# Lipid species detected in untreated mouse bone marrow-derived macrophages by positive-mode LC-MS/MS [1-362 of 725]

Bone marrow cells from mice were differentiated into macrophages and left untreated as the baseline for a study of the gut microbial metabolite hippuric acid. Lipids were extracted with chloroform and methanol and profiled by reversed-phase liquid chromatography with positive-ion tandem mass spectrometry, which favours neutral lipids and choline- and ethanolamine-containing phospholipids.

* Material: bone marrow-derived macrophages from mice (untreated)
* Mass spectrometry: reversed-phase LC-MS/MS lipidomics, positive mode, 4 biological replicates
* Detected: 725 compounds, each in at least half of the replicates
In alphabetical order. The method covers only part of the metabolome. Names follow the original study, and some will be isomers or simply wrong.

CAR 15:0; CAR 16:0; CAR 17:0; CAR 17:1; CAR 18:0; CAR 18:1; CAR 18:2; CAR 19:1; CAR 20:0; CAR 20:1; CAR 20:2; CE 18:1; CE 18:2; CE 20:2.
CE 20:3; CE 20:4; CE 22:4; CE 22:5; CE 22:6; Cer 15:1;O2/15:0; Cer 16:1;O2/16:0; Cer 17:0;O/24:1; Cer 17:0;O2/16:0; Cer 17:0;O3/16:0; Cer 17:0;O3/22:0; Cer 17:0;O3/23:0; Cer 17:0;O3/24:0; Cer 17:0;O4/24:0.
Cer 17:1;O/24:0;O; Cer 17:1;O/24:1 or Cer 18:1;O2/23:0; Cer 17:1;O2/16:0; Cer 17:1;O2/22:0; Cer 17:1;O2/24:0; Cer 17:1;O2/24:0;O; Cer 17:1;O2/24:1; Cer 17:1;O3/22:0; Cer 18:0;O/18:0; Cer 18:0;O/20:0; Cer 18:0;O/22:0; Cer 18:0;O/23:0; Cer 18:0;O/23:1; Cer 18:0;O/24:0.
Cer 18:0;O/24:1; Cer 18:0;O/24:2; Cer 18:0;O/25:1; Cer 18:0;O2/16:0; Cer 18:0;O2/18:0; Cer 18:0;O2/20:0; Cer 18:0;O2/22:0; Cer 18:0;O2/23:0; Cer 18:0;O2/24:0; Cer 18:0;O2/24:0;O; Cer 18:0;O2/24:1; Cer 18:0;O2/24:2; Cer 18:0;O3/16:0; Cer 18:0;O3/16:1.
Cer 18:0;O3/17:0; Cer 18:0;O3/18:0; Cer 18:0;O3/20:0; Cer 18:0;O3/22:0; Cer 18:0;O3/23:0; Cer 18:0;O3/24:0; Cer 18:0;O3/24:1; Cer 18:0;O3/24:2; Cer 18:1;O/16:0; Cer 18:1;O/22:0; Cer 18:1;O/24:1; Cer 18:1;O2/16:0; Cer 18:1;O2/16:1; Cer 18:1;O2/17:0.
Cer 18:1;O2/18:0; Cer 18:1;O2/20:0; Cer 18:1;O2/22:0; Cer 18:1;O2/22:1; Cer 18:1;O2/22:2; Cer 18:1;O2/23:1; Cer 18:1;O2/24:0; Cer 18:1;O2/24:0;O; Cer 18:1;O2/24:1; Cer 18:1;O2/24:2; Cer 18:1;O3/16:1; Cer 18:1;O3/22:0; Cer 18:1;O3/23:0; Cer 18:1;O3/23:1.
Cer 18:1;O3/24:0; Cer 18:1;O3/26:0;O; Cer 18:2;O2/16:1; Cer 18:2;O2/22:0; Cer 18:2;O2/24:1; Cer 18:2;O2/26:0; Cer 19:1;O2/24:1; Cer 19:2;O2/18:0;O2; Cer 20:0;O2/24:0; Cer 20:0;O3/24:1; Cer 20:1;O2/24:1; Cer 22:0;O2/24:0; Cer 34:1;O2; Cer 34:2;O4.
Cer 36:0;O2; Cer 39:1;O; Cer 41:0;O3;O; Cer 41:1;O; Cer 41:1;O3 or Cer 18:0;O3/23:1; Cer 41:2;O; Cer 41:2;O2; Cer 42:1;O3; Cer 42:2;O; Cer 42:2;O2; Cer 43:1;O2; Cer 44:1;O2; Cer 44:2;O3; Cer 44:3;O2.
Coenzyme Q9; DG 16:0_18:1; DG 16:0_22:4; DG 18:0_16:0; DG 18:0_18:0; DG 18:0_20:4; DG 18:0_22:4; DG 18:1_18:2; Hex2Cer 18:1;O2/22:0; Hex2Cer 18:1;O2/24:1; HexCer 18:0;O2/22:0; HexCer 18:0;O2/24:0; HexCer 18:0;O2/24:1; HexCer 18:0;O3/24:0.
HexCer 18:0;O3/24:1; HexCer 18:1;O2/22:0; HexCer 18:1;O2/24:0; HexCer 18:1;O2/24:2; HexCer 19:1;O2/24:0; LPC 15:0; LPC 16:0; LPC 17:0; LPC 17:1; LPC 18:0; LPC 18:1; LPC 18:3; LPC 19:0; LPC 19:1.
LPC 20:0; LPC 20:1; LPC 20:2; LPC 20:3; LPC 20:4; LPC 22:0; LPC 22:1; LPC 22:3; LPC 22:4; LPC 22:5; LPC 22:6; LPC 24:0; LPC 24:1; LPC 24:2.
LPC 26:0; LPC 26:1; LPC 28:0; LPC O-14:0; LPC O-16:0; LPC O-16:1; LPC O-16:2; LPC O-18:1; LPC O-18:2; LPC O-18:3; LPC O-20:0; LPC O-20:1; LPC O-20:2; LPC O-20:3.
LPC O-20:4; LPS 18:0; LPS O-18:0; LSM 20:0;O3; LSM 23:2;O2; PC 14:0_14:0; PC 14:0_16:0; PC 14:0_20:4; PC 14:0_22:4; PC 15:0_14:0; PC 15:0_16:0; PC 15:0_16:1; PC 15:0_18:1; PC 15:0_20:4.
PC 15:0_22:5; PC 15:0_22:6; PC 16:0_16:0; PC 16:0_16:1; PC 16:0_17:0; PC 16:0_18:0; PC 16:0_18:1; PC 16:0_18:2; PC 16:0_18:3; PC 16:0_20:1; PC 16:0_20:2; PC 16:0_20:3; PC 16:0_20:4; PC 16:0_22:4.
PC 16:0_22:6; PC 16:0_24:0; PC 16:1_16:1; PC 16:1_18:2; PC 16:1_22:4; PC 17:0_18:1; PC 17:0_20:3; PC 17:0_20:4; PC 17:0_22:6; PC 17:1_16:1; PC 18:0_17:0; PC 18:0_18:2; PC 18:0_20:3; PC 18:0_20:4.
PC 18:0_22:4; PC 18:0_22:5; PC 18:0_22:6; PC 18:1_14:2; PC 18:1_18:1; PC 18:1_18:2; PC 18:1_20:0; PC 18:1_20:1; PC 18:1_20:2; PC 18:1_20:3; PC 18:1_20:4; PC 18:1_22:1; PC 18:1_22:2; PC 18:1_22:3.
PC 18:1_22:4; PC 18:1_22:5; PC 18:1_22:6; PC 18:2_18:2; PC 18:2_18:4; PC 18:2_22:6; PC 18:4_18:0; PC 18:4_18:1; PC 19:0_20:4; PC 19:1_16:0; PC 19:1_18:1; PC 19:1_18:3; PC 19:1_21:1; PC 19:1_23:0.
PC 20:0_16:0; PC 20:0_20:3; PC 20:0_22:4; PC 20:0_22:5; PC 20:1_22:4; PC 20:2_22:4; PC 20:2_22:5; PC 20:3_20:4; PC 20:3_22:5; PC 20:4_21:1; PC 20:5_18:2; PC 20:5_20:4; PC 20:5_22:4; PC 20:5_22:5.
PC 20:5_22:6; PC 22:2_20:4; PC 22:3_20:4; PC 22:4_20:4; PC 22:4_22:5; PC 22:5_20:4; PC 22:5_22:5; PC O-12:0_20:4; PC O-12:1_22:5; PC O-14:0_16:0; PC O-14:0_18:2; PC O-14:0_20:4; PC O-14:1_18:0; PC O-14:1_20:4.
PC O-14:1_22:4; PC O-14:1_22:5; PC O-14:1_22:6; PC O-16:0_16:0; PC O-16:0_20:4; PC O-16:0_22:5; PC O-16:0_24:2; PC O-16:1_16:1; PC O-16:1_17:0; PC O-16:1_18:1; PC O-16:1_20:4; PC O-16:1_22:4; PC O-16:1_22:6; PC O-16:2_18:0.
PC O-16:2_22:5; PC O-18:0_16:0; PC O-18:0_18:1; PC O-18:0_20:4; PC O-18:0_22:4; PC O-18:1_15:0; PC O-18:1_16:0; PC O-18:1_18:1; PC O-18:1_18:2; PC O-18:1_20:4; PC O-18:1_22:4; PC O-18:1_22:5; PC O-18:1_22:6; PC O-18:2_18:0.
PC O-18:2_19:1; PC O-18:2_20:1; PC O-18:2_22:4; PC O-18:2_22:6; PC O-18:3_16:0; PC O-18:3_18:0; PC O-18:3_18:1; PC O-18:3_18:2; PC O-18:3_19:1; PC O-18:3_20:4; PC O-18:3_21:1; PC O-18:3_22:4; PC O-20:0_20:4; PC O-20:0_22:4.
PC O-20:1_22:4; PC O-20:2_20:1; PC O-20:2_20:3; PC O-20:2_22:3; PC O-20:2_22:4; PC O-20:2_22:5; PC O-20:3_16:0; PC O-20:3_18:0; PC O-20:3_18:1; PC O-20:3_20:4; PC O-20:3_22:4; PC O-20:3_22:6; PC O-20:4_18:0; PC O-20:4_18:1.
PC O-20:4_18:2; PC O-20:4_20:3; PC O-20:4_20:4; PC O-20:4_22:4; PC O-20:4_22:6; PE 14:0_20:4; PE 16:0_16:0; PE 16:0_18:2; PE 16:0_20:4; PE 16:0_22:6; PE 16:1_20:4; PE 16:1_22:6; PE 17:0_18:1; PE 17:0_20:4.
PE 17:0_22:6; PE 18:0_16:0; PE 18:0_16:1; PE 18:0_18:1; PE 18:0_18:2; PE 18:0_20:1; PE 18:0_20:3; PE 18:0_20:4; PE 18:0_22:3; PE 18:0_22:4; PE 18:0_22:5; PE 18:0_22:6; PE 18:1_18:1; PE 18:1_18:2.
PE 18:1_20:4; PE 18:1_22:2; PE 18:1_22:6; PE 18:1_24:0; PE 18:1_24:1; PE 18:2_22:6; PE 20:0_20:4; PE 20:1_22:2; PE 20:4_20:4; PE 20:4_22:6; PE 20:4_24:0; PE 22:2_20:4.

This inventory is not ordered by amount. It spans acylcarnitines, cholesteryl esters, ceramides and hexosylceramides, lysophosphatidylcholines, many ether-linked phosphatidylcholines and plasmalogen phosphatidylethanolamines, sphingomyelins and a large set of triglycerides. Entries written 'LPS' here are lysophosphatidylserines, not lipopolysaccharide.